== Sus scrofa LDHB, L-lactate dehydrogenase B chain ==

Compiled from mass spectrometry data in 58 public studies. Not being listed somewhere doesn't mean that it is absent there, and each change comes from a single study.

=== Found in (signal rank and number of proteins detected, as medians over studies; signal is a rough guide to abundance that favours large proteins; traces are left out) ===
- retina	#8 of 610 (3 studies, 7 to 18)
- pancreatic ductal organoids	#31 of 8300 (1 study)
- cerebral cortex	#24 of 4600 (1 study)
- caudate nucleus	#34 of 5100 (1 study)
- heart	#23 of 1700 (3 studies, 4 to 27)
- longissimus dorsi muscle	#40 of 5100 (1 study)
- endometrium	#45 of 5100 (1 study)
- heart left ventricle	#23 of 1300 (1 study)
- WSL cells	#38 of 3300 (2 studies, 31 to 46)
- pituitary gland	#73 of 6400 (1 study)
- heart	#36 of 1400 (1 study)
- monocyte-derived macrophages (Sus scrofa with Suid alphaherpesvirus 1)	#16 of 200 (1 study)
- monocyte-derived macrophages	#16 of 170 (1 study)
- adenohypophysis	#63 of 2600 (1 study)
- IPEC-J2 cells	#56 of 2000 (1 study)
- IPEC-J2 cells (Sus scrofa with Salmonella enterica)	#57 of 2100 (1 study)
- lung	#90 of 4600 (1 study)
- kidney	#80 of 3300 (1 study)
- distal colon	#81 of 3200 (1 study)
- lung	#100 of 4200 (2 studies, 51 to 160)
- artery	#89 of 2100 (1 study)
- proximal colon	#120 of 3500 (1 study)
- left ventricle	#140 of 5000 (1 study)
- airway leukocytes	#110 of 2400 (1 study)
- skeletal muscle (thigh)	#98 of 1700 (1 study)
- jejunum	#140 of 3500 (1 study)
- lung lower lobe	#140 of 3200 (1 study)
- breast	#110 of 2200 (1 study)
- right ventricle	#170 of 5000 (1 study)
- jejunum (Sus scrofa domesticus with Porcine epidemic diarrhea virus)	#86 of 1300 (1 study)
- right atrium	#180 of 5200 (1 study)
- left atrium	#180 of 5200 (1 study)
- lung upper lobe	#130 of 2900 (1 study)
- skeletal muscle	#100 of 1800 (4 studies, 87 to 130)
- muscle satellite cells	#140 of 2700 (1 study)
- jejunum	#98 of 1300 (1 study)
- skeletal muscle (upper arm)	#110 of 1600 (1 study)
- pancreas	#220 of 6500 (2 studies, 110 to 340)
- liver	#180 of 3700 (2 studies, 55 to 300)
- duodenum	#180 of 3500 (1 study)
- Sertoli cells	#24 of 59 (1 study)
- maxillary alveolar bone	#71 of 430 (1 study)
- small intestine submucosa	#130 of 1300 (1 study)
- mandibular alveolar bone	#72 of 400 (1 study)
- vocal fold	#150 of 1600 (1 study)
- cecum	#230 of 3500 (1 study)
- oocytes	#180 of 1700 (1 study)
- anterior pituitary cells	#370 of 6400 (1 study)
- peripheral blood mononuclear cells	#250 of 2800 (1 study)
- monocyte-derived macrophages (Sus scrofa with African swine fever virus)	#96 of 420 (2 studies, 30 to 160)
- blood plasma	#150 of 1000 (1 study)
- stomach fundus	#260 of 2400 (1 study)
- biceps femoris muscle	#180 of 910 (1 study)
- ileum	#330 of 3300 (1 study)
- stomach pylorus	#330 of 3000 (1 study)
- fermented sausage (Sus scrofa with Lactococcus lactis)	#280 of 1900 (1 study)
- triceps brachii muscle	#200 of 950 (1 study)
- articular cartilage	#150 of 520 (1 study)
- granulosa cells	#410 of 3700 (2 studies, 150 to 660)
- liver	#310 of 1500 (1 study)
- cerebrospinal fluid	#220 of 740 (1 study)
- glomerulus	#320 of 1400 (1 study)
- WSL-R cells	#210 of 390 (1 study)
- skeletal muscle	#310 of 780 (1 study)
- sperm	#770 of 1800 (1 study)
- sperm	#970 of 1700 (1 study)

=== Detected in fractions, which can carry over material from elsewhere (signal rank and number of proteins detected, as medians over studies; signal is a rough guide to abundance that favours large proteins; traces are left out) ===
- kidney, cytosol	#18 of 1600 (1 study)
- gastric parietal cells, tubulovesicles	#48 of 2400 (1 study)
- gastric parietal cells, stimulation-associated vesicles	#50 of 2400 (1 study)
- artery, decellularized extracellular matrix	#130 of 2400 (1 study)
- liver, cytosol	#100 of 1300 (1 study)
- liver, microsomes	#130 of 1600 (1 study)
- oviductal fluid, extracellular vesicles	#48 of 180 (1 study)
- seminal plasma, extracellular vesicles	#210 of 1500 (4 studies, 83 to 260)
- breast, decellularized extracellular matrix	#200 of 1300 (1 study)
- blood plasma, depleted of abundant proteins	#200 of 1100 (1 study)
- liver, microsomes	#440 of 1800 (1 study)

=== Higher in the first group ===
- MIDY (mutant INS gene induced diabetes) vs wild type [liver of two-year-old female pigs]: 2.1x (n=4)
- DMD exon 52 deletion vs wild type, 4 months old [skeletal muscle of domestic pigs]: 2x (n=4)

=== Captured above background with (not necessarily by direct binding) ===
- CP204L-GFP pull-down vs GFP alone, both mock-infected [GFP-trap pull-downs from wild boar lung WSL cells stably expressing GFP or CP204L-GFP]: 2.4x (n=3)